== Glutamine amidotransferase-like class 1 domain-containing protein 3B, mitochondrial (C21orf33) in Homo sapiens ==

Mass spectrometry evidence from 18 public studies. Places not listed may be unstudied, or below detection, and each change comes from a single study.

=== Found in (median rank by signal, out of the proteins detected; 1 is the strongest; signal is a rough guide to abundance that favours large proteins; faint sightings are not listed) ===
- SK-MEL-28 cells	no. 880 of 11000 (1 study)
- telencephalic organoids	no. 660 of 5900 (1 study)
- Huh7 cells (Homo sapiens with SARS coronavirus)	no. 920 of 6500 (1 study)
- pancreatic duct-like organoids	no. 870 of 5200 (2 studies, 630 to 1100)
- 293T cells	no. 1100 of 7600 (1 study)
- DKFZ-BT40 cells	no. 980 of 5600 (1 study)
- melanoma	no. 1100 of 7300 (1 study)
- LS180 cells	no. 1400 of 11000 (1 study)
- DKFZ-BT66 cells	no. 1000 of 5700 (1 study)
- stem cell-derived cardiomyocyte aggregates	no. 860 of 4000 (1 study)
- iPSC-derived microglia	no. 1100 of 6500 (1 study)
- 293T cells (Homo sapiens with Severe acute respiratory syndrome coronavirus 2)	no. 1200 of 7600 (1 study)
- colorectal cancer organoids	no. 1100 of 6200 (1 study)
- neural progenitor cells	no. 1200 of 5700 (1 study)
- ReN-derived astrocytes	no. 820 of 2300 (1 study)
- neurons	no. 1400 of 5800 (1 study)
- double-positive cells	no. 1400 of 5800 (1 study)
- Huh7 cells (Homo sapiens with MERS coronavirus)	no. 1600 of 6900 (1 study)
- Huh7 cells (Homo sapiens with Severe acute respiratory syndrome coronavirus 2)	no. 1700 of 7600 (1 study)
- iris	no. 1100 of 2800 (1 study)
- Huh7 cells	no. 1900 of 7600 (3 studies, 1700 to 2000)
- 1321N1 cells	no. 2300 of 11000 (1 study)
- hTERT RPE-1 cells	no. 2000 of 7100 (1 study)
- brain microvascular endothelial cells	no. 1700 of 4400 (2 studies, 1300 to 2000)
- cancer-associated fibroblasts	no. 2100 of 6400 (1 study)
- cancer cell lines	no. 2100 of 6600 (1 study)
- pancreatic stellate cells	no. 1800 of 4200 (1 study)
- Calu-3 cells	no. 2300 of 7400 (1 study)
- Calu-3 cells (Homo sapiens with Severe acute respiratory syndrome coronavirus 2)	no. 2500 of 7400 (1 study)
- Caco-2 cells	no. 2600 of 7400 (1 study)
- Caco-2 cells (Homo sapiens with Severe acute respiratory syndrome coronavirus 2)	no. 2700 of 7400 (1 study)

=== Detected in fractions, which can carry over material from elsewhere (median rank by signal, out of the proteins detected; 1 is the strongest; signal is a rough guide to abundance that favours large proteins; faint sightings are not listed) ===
- pancreatic cancer cell lines, culture medium	no. 1200 of 4100 (1 study)

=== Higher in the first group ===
- day 59 duct-like organoids vs day 13 pancreatic progenitors [pancreatic cells differentiated in vitro from human embryonic stem cell line HUES8]: 1.4× (n=3)